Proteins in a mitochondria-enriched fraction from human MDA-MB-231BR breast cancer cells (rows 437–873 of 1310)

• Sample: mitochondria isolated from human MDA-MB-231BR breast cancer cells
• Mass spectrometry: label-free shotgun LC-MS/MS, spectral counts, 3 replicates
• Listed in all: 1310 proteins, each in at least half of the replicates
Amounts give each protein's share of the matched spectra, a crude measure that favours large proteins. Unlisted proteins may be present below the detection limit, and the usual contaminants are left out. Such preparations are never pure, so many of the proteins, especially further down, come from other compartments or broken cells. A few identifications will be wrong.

| rank | gene | share (%) | detected in |
| --- | --- | --- | --- |
| 437 | MRPS23 | 0.064 | 3/3 |
| 438 | DNAJB1 | 0.064 | 3/3 |
| 439 | STX7 | 0.064 | 3/3 |
| 440 | FUT8 | 0.06 | 3/3 |
| 441 | RPL3 | 0.06 | 3/3 |
| 442 | PAICS | 0.06 | 3/3 |
| 443 | RAB35 | 0.06 | 3/3 |
| 444 | PDHA1 | 0.06 | 3/3 |
| 445 | MANF | 0.06 | 3/3 |
| 446 | TBRG4 | 0.06 | 3/3 |
| 447 | HIBCH | 0.06 | 3/3 |
| 448 | NDUFAF2 | 0.06 | 3/3 |
| 449 | SERBP1 | 0.06 | 3/3 |
| 450 | CAVIN3 | 0.06 | 3/3 |
| 451 | GNAI3 | 0.06 | 3/3 |
| 452 | APP | 0.06 | 3/3 |
| 453 | DYNC1I2 | 0.06 | 3/3 |
| 454 | LMAN2 | 0.06 | 3/3 |
| 455 | GOLGA2 | 0.06 | 3/3 |
| 456 | AFG3L2 | 0.06 | 3/3 |
| 457 | PSAP | 0.06 | 3/3 |
| 458 | GNAS | 0.06 | 3/3 |
| 459 | ACTC1 | 0.06 | 3/3 |
| 460 | PICALM | 0.06 | 3/3 |
| 461 | PREB | 0.06 | 3/3 |
| 462 | LGALS3 | 0.06 | 3/3 |
| 463 | MRPS7 | 0.06 | 3/3 |
| 464 | SEC61B | 0.06 | 3/3 |
| 465 | APMAP | 0.06 | 3/3 |
| 466 | HNRNPD | 0.06 | 3/3 |
| 467 | RAB21 | 0.06 | 3/3 |
| 468 | ACAA2 | 0.06 | 3/3 |
| 469 | ANXA5 | 0.06 | 3/3 |
| 470 | MTCH2 | 0.06 | 3/3 |
| 471 | MDH1 | 0.06 | 3/3 |
| 472 | MRPS34 | 0.06 | 3/3 |
| 473 | PTCD3 | 0.06 | 3/3 |
| 474 | PPA2 | 0.06 | 3/3 |
| 475 | S100A10 | 0.06 | 3/3 |
| 476 | FSTL1 | 0.06 | 3/3 |
| 477 | AKAP2 | 0.06 | 3/3 |
| 478 | CDK5RAP3 | 0.06 | 3/3 |
| 479 | TM9SF2 | 0.06 | 3/3 |
| 480 | SCARB2 | 0.06 | 3/3 |
| 481 | HNRNPH3 | 0.06 | 3/3 |
| 482 | DNAJC13 | 0.06 | 3/3 |
| 483 | MRPS25 | 0.06 | 3/3 |
| 484 | SET | 0.06 | 3/3 |
| 485 | CLPP | 0.06 | 3/3 |
| 486 | HNRNPR | 0.06 | 3/3 |
| 487 | VAMP7 | 0.06 | 3/3 |
| 488 | PTGES2 | 0.06 | 3/3 |
| 489 | TOR1AIP2 | 0.06 | 3/3 |
| 490 | SLC2A1 | 0.06 | 3/3 |
| 491 | RPS6 | 0.06 | 3/3 |
| 492 | TMED9 | 0.06 | 3/3 |
| 493 | RPL5 | 0.06 | 3/3 |
| 494 | GNAI2 | 0.06 | 3/3 |
| 495 | PCBP1 | 0.056 | 3/3 |
| 496 | NDUFS8 | 0.056 | 3/3 |
| 497 | ATP5F1C | 0.056 | 3/3 |
| 498 | DNAJB11 | 0.056 | 3/3 |
| 499 | PDPR | 0.056 | 3/3 |
| 500 | UBA1 | 0.056 | 3/3 |
| 501 | ACLY | 0.056 | 3/3 |
| 502 | EEF1B2 | 0.056 | 3/3 |
| 503 | TJP2 | 0.056 | 3/3 |
| 504 | CTGF | 0.056 | 3/3 |
| 505 | ARMCX2 | 0.056 | 3/3 |
| 506 | ERAP1 | 0.056 | 3/3 |
| 507 | SLC16A3 | 0.055 | 3/3 |
| 508 | SLC38A2 | 0.055 | 3/3 |
| 509 | CLPB | 0.055 | 3/3 |
| 510 | RPL13A | 0.055 | 3/3 |
| 511 | RAB14 | 0.055 | 3/3 |
| 512 | H1-2 | 0.055 | 3/3 |
| 513 | DDX21 | 0.055 | 3/3 |
| 514 | ATP5PO | 0.055 | 3/3 |
| 515 | CNN3 | 0.055 | 3/3 |
| 516 | AHCYL1 | 0.055 | 3/3 |
| 517 | SLC25A24 | 0.055 | 3/3 |
| 518 | DDX1 | 0.055 | 3/3 |
| 519 | SEC11A | 0.055 | 3/3 |
| 520 | MRPS27 | 0.055 | 3/3 |
| 521 | CCDC124 | 0.055 | 3/3 |
| 522 | MRPL50 | 0.055 | 3/3 |
| 523 | DCXR | 0.055 | 3/3 |
| 524 | MACROD1 | 0.055 | 3/3 |
| 525 | ARMCX1 | 0.055 | 3/3 |
| 526 | PLAT | 0.055 | 3/3 |
| 527 | MYO1B | 0.055 | 3/3 |
| 528 | EPS15L1 | 0.055 | 3/3 |
| 529 | DAP3 | 0.055 | 3/3 |
| 530 | ABCF1 | 0.055 | 3/3 |
| 531 | TSFM | 0.055 | 3/3 |
| 532 | HIBADH | 0.055 | 3/3 |
| 533 | SSRP1 | 0.055 | 3/3 |
| 534 | PTPN1 | 0.055 | 3/3 |
| 535 | CCT7 | 0.055 | 3/3 |
| 536 | TMEM43 | 0.055 | 3/3 |
| 537 | LMAN1 | 0.055 | 3/3 |
| 538 | DDRGK1 | 0.055 | 3/3 |
| 539 | LAMB3 | 0.055 | 3/3 |
| 540 | CYB5A | 0.055 | 3/3 |
| 541 | DHX9 | 0.055 | 3/3 |
| 542 | RBMX | 0.055 | 3/3 |
| 543 | ANO10 | 0.055 | 3/3 |
| 544 | CCDC50 | 0.055 | 3/3 |
| 545 | SEC24C | 0.055 | 3/3 |
| 546 | SCFD1 | 0.055 | 3/3 |
| 547 | MRPS31 | 0.055 | 3/3 |
| 548 | PGRMC1 | 0.055 | 3/3 |
| 549 | SAMM50 | 0.055 | 3/3 |
| 550 | GRPEL1 | 0.055 | 3/3 |
| 551 | PA2G4 | 0.055 | 3/3 |
| 552 | ATAD1 | 0.055 | 3/3 |
| 553 | PRDX1 | 0.055 | 3/3 |
| 554 | KRT8 | 0.051 | 2/3 |
| 555 | HINT2 | 0.051 | 3/3 |
| 556 | STT3A | 0.051 | 3/3 |
| 557 | MCU | 0.051 | 3/3 |
| 558 | NADK2 | 0.051 | 3/3 |
| 559 | CPD | 0.051 | 3/3 |
| 560 | NDUFV2 | 0.051 | 3/3 |
| 561 | FDFT1 | 0.051 | 3/3 |
| 562 | RPL7 | 0.051 | 3/3 |
| 563 | LNPEP | 0.051 | 3/3 |
| 564 | TMED3 | 0.051 | 3/3 |
| 565 | RPL13 | 0.051 | 3/3 |
| 566 | PMPCA | 0.051 | 3/3 |
| 567 | FLOT2 | 0.051 | 3/3 |
| 568 | GLRX5 | 0.051 | 3/3 |
| 569 | NDUFB10 | 0.051 | 3/3 |
| 570 | MAIP1 | 0.051 | 3/3 |
| 571 | RPL15 | 0.051 | 3/3 |
| 572 | TOP1 | 0.051 | 3/3 |
| 573 | RPSA | 0.051 | 3/3 |
| 574 | CD9 | 0.051 | 3/3 |
| 575 | RAB6A | 0.051 | 3/3 |
| 576 | RPL18 | 0.051 | 3/3 |
| 577 | SCAMP3 | 0.051 | 3/3 |
| 578 | QARS1 | 0.051 | 3/3 |
| 579 | TNPO1 | 0.051 | 3/3 |
| 580 | MBOAT7 | 0.051 | 3/3 |
| 581 | HMGB2 | 0.051 | 3/3 |
| 582 | DNAJC10 | 0.051 | 3/3 |
| 583 | NAP1L1 | 0.051 | 3/3 |
| 584 | ATP5MF | 0.051 | 3/3 |
| 585 | L2HGDH | 0.051 | 3/3 |
| 586 | HM13 | 0.051 | 3/3 |
| 587 | IGF2BP2 | 0.051 | 3/3 |
| 588 | CDCP1 | 0.051 | 3/3 |
| 589 | MRPL4 | 0.051 | 3/3 |
| 590 | PMPCB | 0.051 | 3/3 |
| 591 | ACAA1 | 0.051 | 3/3 |
| 592 | HMOX2 | 0.051 | 3/3 |
| 593 | DHCR7 | 0.051 | 3/3 |
| 594 | MRPL45 | 0.051 | 3/3 |
| 595 | HSD17B12 | 0.051 | 3/3 |
| 596 | NUDC | 0.051 | 3/3 |
| 597 | SF3B3 | 0.051 | 3/3 |
| 598 | SCCPDH | 0.051 | 3/3 |
| 599 | HGS | 0.051 | 3/3 |
| 600 | AHCY | 0.051 | 3/3 |
| 601 | HSDL1 | 0.051 | 3/3 |
| 602 | ANXA3 | 0.051 | 3/3 |
| 603 | RAB23 | 0.051 | 3/3 |
| 604 | BDH1 | 0.051 | 3/3 |
| 605 | MCAT | 0.051 | 3/3 |
| 606 | BRI3BP | 0.051 | 3/3 |
| 607 | PRCP | 0.051 | 3/3 |
| 608 | PARP1 | 0.051 | 3/3 |
| 609 | CST4 | 0.051 | 3/3 |
| 610 | CAPG | 0.051 | 3/3 |
| 611 | P4HA1 | 0.051 | 3/3 |
| 612 | DSG2 | 0.051 | 3/3 |
| 613 | TST | 0.051 | 3/3 |
| 614 | LARS1 | 0.046 | 3/3 |
| 615 | HNRNPDL | 0.046 | 3/3 |
| 616 | ALDH1B1 | 0.046 | 3/3 |
| 617 | PSEN1 | 0.046 | 3/3 |
| 618 | XRCC6 | 0.046 | 3/3 |
| 619 | PTRH2 | 0.046 | 3/3 |
| 620 | DBN1 | 0.046 | 3/3 |
| 621 | PNPLA6 | 0.046 | 3/3 |
| 622 | ADAM10 | 0.046 | 3/3 |
| 623 | TOR1AIP1 | 0.046 | 3/3 |
| 624 | FKBP8 | 0.046 | 3/3 |
| 625 | MRPL44 | 0.046 | 3/3 |
| 626 | OSBPL8 | 0.046 | 3/3 |
| 627 | MRPL41 | 0.046 | 3/3 |
| 628 | DYNC1LI1 | 0.046 | 3/3 |
| 629 | ATP5PF | 0.046 | 3/3 |
| 630 | MARS1 | 0.046 | 3/3 |
| 631 | RNH1 | 0.046 | 3/3 |
| 632 | ALDH6A1 | 0.046 | 3/3 |
| 633 | LAMB1 | 0.046 | 3/3 |
| 634 | AGR2 | 0.046 | 3/3 |
| 635 | PPIF | 0.046 | 3/3 |
| 636 | ZMPSTE24 | 0.046 | 3/3 |
| 637 | MESD | 0.046 | 3/3 |
| 638 | NSDHL | 0.046 | 3/3 |
| 639 | LAMP1 | 0.046 | 3/3 |
| 640 | TOMM34 | 0.046 | 3/3 |
| 641 | MYDGF | 0.046 | 3/3 |
| 642 | ESAM | 0.046 | 3/3 |
| 643 | FUS | 0.046 | 3/3 |
| 644 | CYP51A1 | 0.046 | 3/3 |
| 645 | EMC4 | 0.046 | 3/3 |
| 646 | FASTKD2 | 0.046 | 3/3 |
| 647 | HDHD5 | 0.046 | 3/3 |
| 648 | YME1L1 | 0.046 | 3/3 |
| 649 | CCT5 | 0.046 | 3/3 |
| 650 | BSG | 0.046 | 3/3 |
| 651 | YARS2 | 0.046 | 3/3 |
| 652 | MYL6 | 0.046 | 3/3 |
| 653 | MRPL12 | 0.046 | 3/3 |
| 654 | SURF4 | 0.046 | 3/3 |
| 655 | MRPS9 | 0.046 | 3/3 |
| 656 | PODXL | 0.046 | 3/3 |
| 657 | LRRC8C | 0.046 | 3/3 |
| 658 | GFM1 | 0.046 | 3/3 |
| 659 | RAP1A | 0.046 | 3/3 |
| 660 | NIPSNAP1 | 0.046 | 3/3 |
| 661 | ACOT13 | 0.046 | 2/3 |
| 662 | ABCB7 | 0.046 | 3/3 |
| 663 | MGST3 | 0.046 | 3/3 |
| 664 | EMC2 | 0.046 | 3/3 |
| 665 | HCCS | 0.046 | 3/3 |
| 666 | VAPB | 0.046 | 3/3 |
| 667 | RPS3A | 0.046 | 2/3 |
| 668 | LACTB | 0.046 | 3/3 |
| 669 | TRIP10 | 0.042 | 3/3 |
| 670 | RHOT1 | 0.042 | 3/3 |
| 671 | CHP1 | 0.042 | 2/3 |
| 672 | SDHB | 0.042 | 3/3 |
| 673 | STX8 | 0.042 | 3/3 |
| 674 | F3 | 0.042 | 3/3 |
| 675 | RPL10A | 0.042 | 3/3 |
| 676 | NOLC1 | 0.042 | 3/3 |
| 677 | RCC2 | 0.042 | 3/3 |
| 678 | DMD | 0.042 | 3/3 |
| 679 | CD81 | 0.042 | 3/3 |
| 680 | PPA1 | 0.042 | 3/3 |
| 681 | SACM1L | 0.042 | 3/3 |
| 682 | LCP1 | 0.042 | 3/3 |
| 683 | NHERF2 | 0.042 | 3/3 |
| 684 | ECI1 | 0.042 | 3/3 |
| 685 | FARSA | 0.042 | 3/3 |
| 686 | ATP5PB | 0.042 | 3/3 |
| 687 | NDUFS7 | 0.042 | 3/3 |
| 688 | PSMC1 | 0.042 | 3/3 |
| 689 | NOA1 | 0.042 | 3/3 |
| 690 | RMDN1 | 0.042 | 3/3 |
| 691 | ADAM9 | 0.042 | 3/3 |
| 692 | RPS3 | 0.042 | 3/3 |
| 693 | CYB5R1 | 0.042 | 3/3 |
| 694 | NUCB2 | 0.042 | 3/3 |
| 695 | GSTK1 | 0.042 | 3/3 |
| 696 | GOLT1B | 0.042 | 3/3 |
| 697 | MICU2 | 0.042 | 3/3 |
| 698 | CYB5B | 0.042 | 3/3 |
| 699 | RPL7A | 0.042 | 3/3 |
| 700 | SEC61A1 | 0.042 | 3/3 |
| 701 | MCCC2 | 0.042 | 3/3 |
| 702 | TMED2 | 0.042 | 3/3 |
| 703 | LARS2 | 0.042 | 3/3 |
| 704 | UQCRFS1 | 0.042 | 3/3 |
| 705 | NPM1 | 0.042 | 3/3 |
| 706 | NDUFA5 | 0.041 | 3/3 |
| 707 | CTSC | 0.041 | 3/3 |
| 708 | GSTO1 | 0.041 | 3/3 |
| 709 | PABPC1 | 0.041 | 3/3 |
| 710 | MRPS26 | 0.041 | 3/3 |
| 711 | RPL32 | 0.041 | 3/3 |
| 712 | SYNGR2 | 0.041 | 3/3 |
| 713 | MBLAC2 | 0.041 | 3/3 |
| 714 | RPS12 | 0.041 | 3/3 |
| 715 | RPL8 | 0.041 | 3/3 |
| 716 | FAM49B | 0.041 | 3/3 |
| 717 | DHODH | 0.041 | 3/3 |
| 718 | CTTN | 0.041 | 3/3 |
| 719 | PLSCR1 | 0.041 | 3/3 |
| 720 | PRKAR2A | 0.041 | 3/3 |
| 721 | RAB18 | 0.041 | 3/3 |
| 722 | RHOG | 0.041 | 3/3 |
| 723 | TIMM9 | 0.041 | 3/3 |
| 724 | HSPA4 | 0.041 | 3/3 |
| 725 | SYNJ2BP | 0.041 | 3/3 |
| 726 | NFU1 | 0.041 | 3/3 |
| 727 | ALDH3A2 | 0.041 | 3/3 |
| 728 | TUBB6 | 0.041 | 3/3 |
| 729 | FERMT2 | 0.041 | 3/3 |
| 730 | ILVBL | 0.041 | 3/3 |
| 731 | MAP4 | 0.037 | 3/3 |
| 732 | FMNL1 | 0.037 | 3/3 |
| 733 | PLXNB2 | 0.037 | 3/3 |
| 734 | HARS | 0.037 | 2/3 |
| 735 | VCL | 0.037 | 3/3 |
| 736 | VASP | 0.037 | 3/3 |
| 737 | HACD3 | 0.037 | 3/3 |
| 738 | BCS1L | 0.037 | 3/3 |
| 739 | IKBIP | 0.037 | 3/3 |
| 740 | FHOD1 | 0.037 | 3/3 |
| 741 | MICU1 | 0.037 | 3/3 |
| 742 | CCDC58 | 0.037 | 3/3 |
| 743 | IDH3A | 0.037 | 3/3 |
| 744 | HSPA13 | 0.037 | 3/3 |
| 745 | POLRMT | 0.037 | 3/3 |
| 746 | OXCT1 | 0.037 | 3/3 |
| 747 | MPRIP | 0.037 | 3/3 |
| 748 | CAVIN2 | 0.037 | 3/3 |
| 749 | ARCN1 | 0.037 | 3/3 |
| 750 | NHERF1 | 0.037 | 3/3 |
| 751 | IVD | 0.037 | 3/3 |
| 752 | CBR1 | 0.037 | 3/3 |
| 753 | CAPZB | 0.037 | 3/3 |
| 754 | OSBPL3 | 0.037 | 3/3 |
| 755 | CTSZ | 0.037 | 3/3 |
| 756 | MXRA7 | 0.037 | 3/3 |
| 757 | ESYT2 | 0.037 | 3/3 |
| 758 | MAP1S | 0.037 | 3/3 |
| 759 | RAC1 | 0.037 | 3/3 |
| 760 | TARDBP | 0.037 | 3/3 |
| 761 | RAB32 | 0.037 | 3/3 |
| 762 | UQCRB | 0.037 | 3/3 |
| 763 | XRCC5 | 0.037 | 3/3 |
| 764 | ARF6 | 0.037 | 3/3 |
| 765 | TMEM167A | 0.037 | 3/3 |
| 766 | VAMP2 | 0.037 | 3/3 |
| 767 | DCTN1 | 0.037 | 3/3 |
| 768 | COX20 | 0.037 | 3/3 |
| 769 | MYBBP1A | 0.037 | 3/3 |
| 770 | LAMP2 | 0.037 | 3/3 |
| 771 | BORCS6 | 0.037 | 3/3 |
| 772 | MRPL21 | 0.037 | 3/3 |
| 773 | SRSF2 | 0.037 | 3/3 |
| 774 | HADH | 0.037 | 3/3 |
| 775 | YES1 | 0.037 | 3/3 |
| 776 | RPL24 | 0.037 | 3/3 |
| 777 | RP2 | 0.037 | 3/3 |
| 778 | RCC1 | 0.037 | 3/3 |
| 779 | MRPS36 | 0.037 | 3/3 |
| 780 | RTCB | 0.037 | 3/3 |
| 781 | EMC8 | 0.037 | 3/3 |
| 782 | GOLM1 | 0.037 | 3/3 |
| 783 | SLIRP | 0.037 | 3/3 |
| 784 | KRT19 | 0.037 | 3/3 |
| 785 | PDLIM1 | 0.037 | 3/3 |
| 786 | EDIL3 | 0.037 | 3/3 |
| 787 | DARS2 | 0.037 | 3/3 |
| 788 | SLC35A4 | 0.037 | 3/3 |
| 789 | HSPA1A | 0.037 | 2/3 |
| 790 | SARS2 | 0.037 | 3/3 |
| 791 | TPP1 | 0.037 | 3/3 |
| 792 | WDFY1 | 0.037 | 3/3 |
| 793 | RAP1B | 0.033 | 2/3 |
| 794 | LUC7L | 0.033 | 2/3 |
| 795 | DHRS7B | 0.033 | 3/3 |
| 796 | FXR1 | 0.033 | 2/3 |
| 797 | LBR | 0.033 | 3/3 |
| 798 | ERGIC1 | 0.033 | 3/3 |
| 799 | GPI | 0.033 | 3/3 |
| 800 | MRPL39 | 0.033 | 3/3 |
| 801 | AGTRAP | 0.033 | 3/3 |
| 802 | MTX1 | 0.033 | 3/3 |
| 803 | RHOA | 0.032 | 2/3 |
| 804 | CRTAP | 0.032 | 3/3 |
| 805 | ARL2 | 0.032 | 3/3 |
| 806 | SOAT1 | 0.032 | 3/3 |
| 807 | STIM1 | 0.032 | 3/3 |
| 808 | MATR3 | 0.032 | 3/3 |
| 809 | DDX17 | 0.032 | 3/3 |
| 810 | SFXN4 | 0.032 | 3/3 |
| 811 | PRDX2 | 0.032 | 3/3 |
| 812 | FADS2 | 0.032 | 3/3 |
| 813 | CAD | 0.032 | 3/3 |
| 814 | GNG12 | 0.032 | 3/3 |
| 815 | MRPS14 | 0.032 | 3/3 |
| 816 | MRPL19 | 0.032 | 3/3 |
| 817 | GTPBP3 | 0.032 | 3/3 |
| 818 | CPT1A | 0.032 | 3/3 |
| 819 | PTX3 | 0.032 | 3/3 |
| 820 | CCT3 | 0.032 | 3/3 |
| 821 | ACTBL2 | 0.032 | 3/3 |
| 822 | RER1 | 0.032 | 3/3 |
| 823 | CTSA | 0.032 | 3/3 |
| 824 | SEL1L | 0.032 | 3/3 |
| 825 | ACSS3 | 0.032 | 3/3 |
| 826 | ANTXR2 | 0.032 | 3/3 |
| 827 | PDCD6IP | 0.032 | 3/3 |
| 828 | ARL8B | 0.032 | 2/3 |
| 829 | NDUFA8 | 0.032 | 3/3 |
| 830 | ABCB10 | 0.032 | 3/3 |
| 831 | STX4 | 0.032 | 3/3 |
| 832 | EXOC4 | 0.032 | 3/3 |
| 833 | SSR4 | 0.032 | 3/3 |
| 834 | TMEM11 | 0.032 | 3/3 |
| 835 | GADD45GIP1 | 0.032 | 3/3 |
| 836 | SPTLC1 | 0.032 | 3/3 |
| 837 | AFDN | 0.032 | 3/3 |
| 838 | SYT1 | 0.032 | 3/3 |
| 839 | APOO | 0.032 | 3/3 |
| 840 | RPS15A | 0.032 | 3/3 |
| 841 | TARS1 | 0.032 | 3/3 |
| 842 | MRPL9 | 0.032 | 3/3 |
| 843 | IGFBP7 | 0.032 | 3/3 |
| 844 | TFAM | 0.032 | 3/3 |
| 845 | ITM2B | 0.032 | 3/3 |
| 846 | SLC35E1 | 0.032 | 3/3 |
| 847 | SLC39A14 | 0.032 | 3/3 |
| 848 | MYH10 | 0.032 | 3/3 |
| 849 | ORMDL1 | 0.032 | 3/3 |
| 850 | VAPA | 0.032 | 3/3 |
| 851 | CCT8 | 0.032 | 3/3 |
| 852 | ATP1B1 | 0.032 | 3/3 |
| 853 | MICOS13 | 0.032 | 3/3 |
| 854 | PLAUR | 0.032 | 3/3 |
| 855 | DPM1 | 0.032 | 3/3 |
| 856 | NDUFB4 | 0.032 | 3/3 |
| 857 | CAV1 | 0.032 | 3/3 |
| 858 | CKAP5 | 0.032 | 3/3 |
| 859 | ATP5F1D | 0.032 | 3/3 |
| 860 | DUT | 0.032 | 3/3 |
| 861 | IDH3G | 0.032 | 3/3 |
| 862 | TAGLN3 | 0.032 | 3/3 |
| 863 | SLC25A12 | 0.032 | 3/3 |
| 864 | MRM3 | 0.032 | 3/3 |
| 865 | TWF2 | 0.032 | 3/3 |
| 866 | CRYZ | 0.032 | 3/3 |
| 867 | PCMT1 | 0.032 | 3/3 |
| 868 | MARCKSL1 | 0.032 | 3/3 |
| 869 | PI4K2A | 0.032 | 3/3 |
| 870 | REXO2 | 0.032 | 3/3 |
| 871 | NDUFA11 | 0.032 | 3/3 |
| 872 | TIMMDC1 | 0.032 | 3/3 |
| 873 | RPL28 | 0.032 | 3/3 |